## 2-Hydroxyisobutyric acid

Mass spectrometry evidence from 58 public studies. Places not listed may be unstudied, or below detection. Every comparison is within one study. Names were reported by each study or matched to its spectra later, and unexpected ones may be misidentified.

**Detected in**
  blood plasma (Homo sapiens): 9 studies
  blood serum (Mus musculus): 6 studies
  liver (Mus musculus): 4 studies
  blood serum (Homo sapiens): 3 studies
  blood serum (Canis lupus familiaris): 2 studies
  blood (Homo sapiens): 2 studies
  feces (Homo sapiens): 2 studies
  urine (Homo sapiens): 2 studies
  feces (Mus musculus): 2 studies
  kidney (Mus musculus): 2 studies
  blood plasma (Mus musculus): 2 studies
  uterine fluid (Bos taurus): 1 study
  cultured cells (Escherichia coli): 1 study
  liver (Homo sapiens): 1 study
  pancreatic cyst fluid (Homo sapiens): 1 study
  muscle (Homo sapiens): 1 study
  breast milk (Homo sapiens): 1 study
  HEK293 cells (Homo sapiens): 1 study
  HEK293T cells (Homo sapiens): 1 study
  CD8 T cells (Mus musculus): 1 study
  feces (Mus musculus with Bacteroides acidifaciens): 1 study
  feces (Mus musculus with Clostridia): 1 study
  hippocampus (Mus musculus): 1 study
  hypothalamus (Mus musculus): 1 study
  medulla (Mus musculus): 1 study
  midbrain (Mus musculus): 1 study
  olfactory bulb (Mus musculus): 1 study
  pons (Mus musculus): 1 study
  thalamus (Mus musculus): 1 study
  basal ganglia (Mus musculus): 1 study
  brown adipose tissue (Mus musculus): 1 study
  cecum (Mus musculus with microbial community): 1 study
  heart ventricle (Mus musculus): 1 study
  skeletal muscle (Mus musculus): 1 study
  subcutaneous adipose tissue (Mus musculus): 1 study
  hypothalamus neurons (Mus musculus): 1 study
  blood (Mus musculus): 1 study
  feces (Mus musculus with Limosilactobacillus reuteri): 1 study
  brain (Mus musculus): 1 study
  gastrocnemius muscle (Mus musculus): 1 study
  skeletal muscle (Oryctolagus cuniculus): 1 study
  hippocampus (Rattus norvegicus): 1 study
  hypothalamus (Rattus norvegicus): 1 study
  brain (Rattus norvegicus): 1 study
  amniotic fluid (Rattus norvegicus): 1 study
  liver (Rattus norvegicus): 1 study
  flag leaf (Triticum aestivum): 1 study

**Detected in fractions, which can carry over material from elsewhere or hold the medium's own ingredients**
  breast milk, fat fraction (Homo sapiens): 1 study
  breast milk, skim fraction (Homo sapiens): 1 study

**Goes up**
  high-fat diet vs normal diet — blood plasma of C57BL/6 mice — 2.2x (n=5)
  diabetic vs healthy — serum of pet dogs — 3.1x (n=12)
  ozone vs air exposure, both on normal drinking water — serum of adult male C57BL/6J mice — 1.5x (n=8)
  diabetic vs healthy, both fasted — serum of adult dogs — 5.3x (n=15)
  diabetic vs healthy, both fed — serum of adult dogs — 2.8x (n=12)
  diabetic vs healthy, both fasted — serum of pet dogs — 3.4x (n=9)
  24 h fasted vs fed, both saline-treated — serum of adult male mice — 2.4x (n=4)
  16 weeks vs 3 weeks old — cerebral cortex of male and female C57BL/6NCrl mice — 1.6x (n=16)
  48 h vs 6 h of growth in CHG medium — anaerobic liquid cultures of Fusobacterium nucleatum (cells and medium) — 19x (n=3)
  48 h vs 6 h of growth in Gifu medium — anaerobic liquid cultures of Fusobacterium nucleatum (cells and medium) — 6.8x (n=3)
  48 h vs 6 h of growth in Mega medium — anaerobic liquid cultures of Fusobacterium nucleatum (cells and medium) — 11x (n=3)
  high temperature vs control temperature, 7 days — flag leaves of bread wheat cultivar Sonalika — 2.6x (n=6)
  moderate hyperglycemia (intensive insulin) vs severe hyperglycemia (standard insulin) in streptozotocin diabetes — kidney cortex of male Sprague Dawley rats — 1.7x (n=12)

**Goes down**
  7 days hindlimb immobilization vs control — plasma of 11-week-old male C57BL/6J mice — 2.3x (n=4)
  fiber-rich diet vs fiber-free diet — serum of specific-pathogen-free female BALB/c mice — 3.3x (n=4)
  48 h vs 6 h of growth in BHI-R medium — anaerobic liquid cultures of Eggerthella lenta (cells and medium) — 1.6x (n=3)
  48 h vs 6 h of growth in CHG-R medium — anaerobic liquid cultures of Eggerthella lenta (cells and medium) — 1.7x (n=3)
  7 days hindlimb immobilization vs control — gastrocnemius muscle of 11-week-old male C57BL/6J mice — 1.8x (n=4)